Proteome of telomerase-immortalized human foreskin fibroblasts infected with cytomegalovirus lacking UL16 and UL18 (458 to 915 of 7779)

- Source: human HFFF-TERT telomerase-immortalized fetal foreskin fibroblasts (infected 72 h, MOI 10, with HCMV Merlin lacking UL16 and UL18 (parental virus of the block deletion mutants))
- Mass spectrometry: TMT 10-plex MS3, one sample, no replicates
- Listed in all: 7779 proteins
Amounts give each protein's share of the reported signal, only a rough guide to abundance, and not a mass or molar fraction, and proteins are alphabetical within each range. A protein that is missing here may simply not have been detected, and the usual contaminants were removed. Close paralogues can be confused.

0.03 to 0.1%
Gene	Matched species
ABCE1	Homo sapiens
ABCF2	Homo sapiens
ACACA	Homo sapiens
ACOT7	Homo sapiens
ACSL3	Homo sapiens
ACTR2	Homo sapiens
ADAR	Homo sapiens
AGPS	Homo sapiens
AHCTF1	Homo sapiens
AHSA1	Homo sapiens
AIMP1	Homo sapiens
AK3	Homo sapiens
AKAP13	Homo sapiens
AKR1A1	Homo sapiens
AKR1B1	Homo sapiens
ALDH2	Homo sapiens
ANXA4	Homo sapiens
ANXA7	Homo sapiens
AP2M1	Homo sapiens
AP3D1	Homo sapiens
ARFGEF1	Homo sapiens
ARHGDIA	Homo sapiens
ARHGEF1	Homo sapiens
ARHGEF2	Homo sapiens
ARPC2	Homo sapiens
ARPC3	Homo sapiens
ASNS	Homo sapiens
ATP2B4	Homo sapiens
ATP5PF	Homo sapiens
ATP6V1B2	Homo sapiens
ATP6V1E1	Homo sapiens
ATXN2	Homo sapiens
ATXN2L	Homo sapiens
BAG3	Homo sapiens
BCLAF1	Homo sapiens
BLVRB	Homo sapiens
BTF3	Homo sapiens
BZW1	Homo sapiens
CAPN2	Homo sapiens
CBR1	Homo sapiens
CCAR2	Homo sapiens
CD44	Homo sapiens
CDC37	Homo sapiens
CDC5L	Homo sapiens
CEP170	Homo sapiens
CHD4	Homo sapiens
CLIC1	Homo sapiens
CLIC4	Homo sapiens
CLIP2	Homo sapiens
CNDP2	Homo sapiens
CNN2	Homo sapiens
CNN3	Homo sapiens
COL12A1	Homo sapiens
COL6A2	Homo sapiens
COPS4	Homo sapiens
COTL1	Homo sapiens
CSPG4	Homo sapiens
CUL4B	Homo sapiens
DBN1	Homo sapiens
DDX23	Homo sapiens
DDX24	Homo sapiens
DDX46	Homo sapiens
DLD	Homo sapiens
DLST	Homo sapiens
DNAJA1	Homo sapiens
DNAJB1	Homo sapiens
DNAJC13	Homo sapiens
DNAJC3	Homo sapiens
DNAJC7	Homo sapiens
DNM1L	Homo sapiens
DOCK7	Homo sapiens
DPP3	Homo sapiens
DPYSL3	Homo sapiens
DYNC1I2	Homo sapiens
DYNC1LI1	Homo sapiens
DYNC1LI2	Homo sapiens
ECHS1	Homo sapiens
EDC4	Homo sapiens
EEF1B2	Homo sapiens
EFTUD2	Homo sapiens
EHD1	Homo sapiens
EIF2A	Homo sapiens
EIF2S3	Homo sapiens
EIF3G	Homo sapiens
EIF3I	Homo sapiens
EIF4A2	Homo sapiens
EIF4G3	Homo sapiens
EIF5	Homo sapiens
EML4	Homo sapiens
EPS15	Homo sapiens
EPS15L1	Homo sapiens
ERLIN2	Homo sapiens
ETFA	Homo sapiens
ETFB	Homo sapiens
FABP3	Homo sapiens
FABP5	Homo sapiens
FAM120A	Homo sapiens
FARSB	Homo sapiens
G3BP1	Homo sapiens
gB	Human cytomegalovirus
GBE1	Homo sapiens
GDI2	Homo sapiens
GEMIN5	Homo sapiens
GFM1	Homo sapiens
GLO1	Homo sapiens
GLRX3	Homo sapiens
GOLGA2	Homo sapiens
GOLGA3	Homo sapiens
GSTK1	Homo sapiens
GSTO1	Homo sapiens
HARS1	Homo sapiens
HCFC1	Homo sapiens
HNRNPAB	Homo sapiens
HNRNPC	Homo sapiens
HNRNPD	Homo sapiens
HNRNPDL	Homo sapiens
HNRNPUL1	Homo sapiens
HP1BP3	Homo sapiens
HSPE1	Homo sapiens
HTATSF1	Homo sapiens
IARS2	Homo sapiens
IDH2	Homo sapiens
IFI16	Homo sapiens
IKBIP	Homo sapiens
KHDRBS1	Homo sapiens
KLC1	Homo sapiens
KPNB1	Homo sapiens
LAMB1	Homo sapiens
LIMA1	Homo sapiens
LMNB1	Homo sapiens
LMNB2	Homo sapiens
LRRC47	Homo sapiens
LTA4H	Homo sapiens
LUC7L2	Homo sapiens
MAGED2	Homo sapiens
MARS1	Homo sapiens
MAT2A	Homo sapiens
MCM3	Homo sapiens
MCM5	Homo sapiens
MDN1	Homo sapiens
ME1	Homo sapiens
MPRIP	Homo sapiens
MRE11	Homo sapiens
MTDH	Homo sapiens
MTREX	Homo sapiens
MYL6	Homo sapiens
MYLK	Homo sapiens
MYO18A	Homo sapiens
MYO1B	Homo sapiens
MYO5A	Homo sapiens
MYO6	Homo sapiens
NAMPT	Homo sapiens
NANS	Homo sapiens
NCKAP1	Homo sapiens
NDUFS1	Homo sapiens
NEC2	Human cytomegalovirus
NEXN	Homo sapiens
NOLC1	Homo sapiens
NOMO2	Homo sapiens
NSUN2	Homo sapiens
NUDT5	Homo sapiens
NUP214	Homo sapiens
OGT	Homo sapiens
OSBP	Homo sapiens
OXCT1	Homo sapiens
P3H1	Homo sapiens
P4HA1	Homo sapiens
PACSIN2	Homo sapiens
PAK2	Homo sapiens
PALM2AKAP2	Homo sapiens
PARP4	Homo sapiens
PCBP1	Homo sapiens
PCBP2	Homo sapiens
PCBP3	Homo sapiens
PCMT1	Homo sapiens
PDHB	Homo sapiens
PDLIM7	Homo sapiens
PDS5B	Homo sapiens
PFKP	Homo sapiens
PGM1	Homo sapiens
PGM3	Homo sapiens
PHB1	Homo sapiens
PHB2	Homo sapiens
PLAA	Homo sapiens
PLOD2	Homo sapiens
PNN	Homo sapiens
POLR2B	Homo sapiens
POR	Homo sapiens
PPL	Homo sapiens
PPM1G	Homo sapiens
PPP5C	Homo sapiens
PRRC2A	Homo sapiens
PSMA6	Homo sapiens
PSMA7	Homo sapiens
PSMB7	Homo sapiens
PSMC4	Homo sapiens
PSMD14	Homo sapiens
PUF60	Homo sapiens
QARS1	Homo sapiens
RAB1A	Homo sapiens
RAB3GAP2	Homo sapiens
RAB7A	Homo sapiens
RABEP1	Homo sapiens
RAI14	Homo sapiens
RAN	Homo sapiens
RAPH1	Homo sapiens
RBBP6	Homo sapiens
RBM25	Homo sapiens
RBMX	Homo sapiens
RO60	Homo sapiens
ROCK1	Homo sapiens
RPL10	Homo sapiens
RPL13	Homo sapiens
RPL14	Homo sapiens
RPL17	Homo sapiens
RPL18A	Homo sapiens
RPL34	Homo sapiens
RPL7	Homo sapiens
RPL8	Homo sapiens
RPLP0	Homo sapiens
RPS17	Homo sapiens
RPS24	Homo sapiens
RPS4X	Homo sapiens
RPS6	Homo sapiens
RPS9	Homo sapiens
RSL1D1	Homo sapiens
RSU1	Homo sapiens
RTN4	Homo sapiens
RUVBL1	Homo sapiens
SAE1	Homo sapiens
SAFB	Homo sapiens
SAFB2	Homo sapiens
SART1	Homo sapiens
SART3	Homo sapiens
SCRN1	Homo sapiens
SDHA	Homo sapiens
SEC16A	Homo sapiens
SEC23A	Homo sapiens
SEC23IP	Homo sapiens
SEC24D	Homo sapiens
SERPINB6	Homo sapiens
SF3A1	Homo sapiens
SF3B3	Homo sapiens
SHMT2	Homo sapiens
SLC25A3	Homo sapiens
SMARCC2	Homo sapiens
SNRNP70	Homo sapiens
SNRPD2	Homo sapiens
SNX6	Homo sapiens
SPEN	Homo sapiens
SQOR	Homo sapiens
SRP68	Homo sapiens
SRP72	Homo sapiens
SRSF1	Homo sapiens
ST13P5	Homo sapiens
STAT1	Homo sapiens
STOML2	Homo sapiens
STXBP1	Homo sapiens
SUB1	Homo sapiens
SUCLA2	Homo sapiens
SUPT16H	Homo sapiens
SWAP70	Homo sapiens
SYNE2	Homo sapiens
SYNM	Homo sapiens
TFG	Homo sapiens
TFRC	Homo sapiens
TIMM44	Homo sapiens
TJP2	Homo sapiens
TMF1	Homo sapiens
TNPO1	Homo sapiens
TOMM40	Homo sapiens
TOP2A	Homo sapiens
TOP2B	Homo sapiens
TPM4	Homo sapiens
TRAP1	Homo sapiens
TXNRD1	Homo sapiens
UACA	Homo sapiens
UBE2N	Homo sapiens
UGDH	Homo sapiens
UL54	Human cytomegalovirus
UL71	Human cytomegalovirus
UL82	Human cytomegalovirus
UL97	Human cytomegalovirus
UNC45A	Homo sapiens
USP5	Homo sapiens
USP8	Homo sapiens
UTP20	Homo sapiens
VDAC1	Homo sapiens
VDAC2	Homo sapiens
VPS4B	Homo sapiens
WARS1	Homo sapiens
WASHC2A	Homo sapiens
XPNPEP1	Homo sapiens
XRN2	Homo sapiens
YBX1	Homo sapiens
YLPM1	Homo sapiens
YWHAB	Homo sapiens
YWHAH	Homo sapiens
ZNF638	Homo sapiens

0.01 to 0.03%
Gene name	Organism
ACAA2	Homo sapiens
ACADVL	Homo sapiens
ACBD3	Homo sapiens
ADSL	Homo sapiens
AP2A2	Homo sapiens
ASCC3	Homo sapiens
ATP5PB	Homo sapiens
ATP5PD	Homo sapiens
ATRX	Homo sapiens
BAZ1B	Homo sapiens
BICD2	Homo sapiens
BOD1L1	Homo sapiens
CAPNS1	Homo sapiens
CAV1	Homo sapiens
CC2D1A	Homo sapiens
CCAR1	Homo sapiens
CD2AP	Homo sapiens
CDC42BPA	Homo sapiens
CDC42BPB	Homo sapiens
CHD2	Homo sapiens
CHORDC1	Homo sapiens
CMPK1	Homo sapiens
CORO1B	Homo sapiens
COX4I1	Homo sapiens
CPSF6	Homo sapiens
CREBBP	Homo sapiens
CS	Homo sapiens
CSNK2B	Homo sapiens
CSRP1	Homo sapiens
CTPS1	Homo sapiens
CUL3	Homo sapiens
DDT	Homo sapiens
DECR1	Homo sapiens
DHX29	Homo sapiens
DHX30	Homo sapiens
ECI2	Homo sapiens
EHBP1	Homo sapiens
EIF3L	Homo sapiens
EIF4A3	Homo sapiens
EPG5	Homo sapiens
ERP44	Homo sapiens
FAM50A	Homo sapiens
FERMT2	Homo sapiens
FKBP9	Homo sapiens
FYCO1	Homo sapiens
GLG1	Homo sapiens
GNS	Homo sapiens
GPD2	Homo sapiens
GSR	Homo sapiens
GSTM3	Homo sapiens
H3C1	Homo sapiens
HEATR1	Homo sapiens
HK2	Homo sapiens
HMOX2	Homo sapiens
HNRNPH1	Homo sapiens
HOOK3	Homo sapiens
HSPA2	Homo sapiens
HSPA4L	Homo sapiens
IDE	Homo sapiens
IGF2BP2	Homo sapiens
ILF2	Homo sapiens
IMPDH2	Homo sapiens
LAMC1	Homo sapiens
LPP	Homo sapiens
LRPAP1	Homo sapiens
LTBP1	Homo sapiens
MAP2K2	Homo sapiens
MAPRE1	Homo sapiens
MARCKS	Homo sapiens
MCM4	Homo sapiens
MDC1	Homo sapiens
MME	Homo sapiens
MTHFD1L	Homo sapiens
MYDGF	Homo sapiens
NAP1L1	Homo sapiens
NAP1L4	Homo sapiens
NIBAN1	Homo sapiens
NMT1	Homo sapiens
NOC3L	Homo sapiens
NOP2	Homo sapiens
NOP56	Homo sapiens
NQO1	Homo sapiens
NUCB1	Homo sapiens
NUCB2	Homo sapiens
OPTN	Homo sapiens
OS9	Homo sapiens
PALLD	Homo sapiens
PC	Homo sapiens
PDLIM1	Homo sapiens
PDLIM5	Homo sapiens
PDXDC1	Homo sapiens
PFKM	Homo sapiens
PITPNA	Homo sapiens
PITPNB	Homo sapiens
PLOD1	Homo sapiens
PLOD3	Homo sapiens
PNP	Homo sapiens
PPP1R10	Homo sapiens
PRDX2	Homo sapiens
PRDX4	Homo sapiens
PRDX5	Homo sapiens
PRMT1	Homo sapiens
PSMA3	Homo sapiens
PTGR1	Homo sapiens
PTGS1	Homo sapiens
PTPN1	Homo sapiens
PXN	Homo sapiens
PYCR2	Homo sapiens
RANGAP1	Homo sapiens
RBM14	Homo sapiens
RCN1	Homo sapiens
RCN2	Homo sapiens
RDX	Homo sapiens
RNMT	Homo sapiens
RNPEP	Homo sapiens
RPA1	Homo sapiens
RPL12	Homo sapiens
RPL23	Homo sapiens
RPL27	Homo sapiens
RPL31	Homo sapiens
RPL35A	Homo sapiens
RPL6	Homo sapiens
RPL9	Homo sapiens
RPS11	Homo sapiens
RPS12	Homo sapiens
RPS13	Homo sapiens
RPS16	Homo sapiens
RRP12	Homo sapiens
SEC63	Homo sapiens
SEPTIN7	Homo sapiens
SH3PXD2B	Homo sapiens
SKIC3	Homo sapiens
SMARCA4	Homo sapiens
SMARCA5	Homo sapiens
SMARCC1	Homo sapiens
SMC2	Homo sapiens
SNX9	Homo sapiens
SRRM1	Homo sapiens
STOM	Homo sapiens
STRAP	Homo sapiens
STT3A	Homo sapiens
THBS1	Homo sapiens
THOP1	Homo sapiens
TPD52L2	Homo sapiens
TSC1	Homo sapiens
TTC1	Homo sapiens
TUBB1	Homo sapiens
TXNDC12	Homo sapiens
U2SURP	Homo sapiens
UBAP2L	Homo sapiens
UFL1	Homo sapiens
UL47	Human cytomegalovirus
VPS35	Homo sapiens
VPS45	Homo sapiens
VWA8	Homo sapiens
WDR44	Homo sapiens
XPO5	Homo sapiens
YWHAG	Homo sapiens
ZYX	Homo sapiens